VIT_05s0094g01160 Enoyl reductase (ER) domain-containing protein in Vitis vinifera [A5BNR6]

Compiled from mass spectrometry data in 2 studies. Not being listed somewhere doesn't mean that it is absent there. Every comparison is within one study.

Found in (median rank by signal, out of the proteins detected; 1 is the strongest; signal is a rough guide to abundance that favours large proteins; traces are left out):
• leaf petiole (Vitis vinifera with Grapevine red blotch virus) | #900 of 4000 (1 study)
• leaf petiole | #1100 of 3900 (1 study)
• leaf (Vitis vinifera with Grapevine red blotch virus) | #1100 of 3000 (1 study)
• leaf | #1100 of 2900 (1 study)
• young leaf | #1700 of 2400 (1 study)

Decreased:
• veraison vs pre-veraison [berry mesocarp of Niagara Rosada grapevine]: 8.6× (n=3)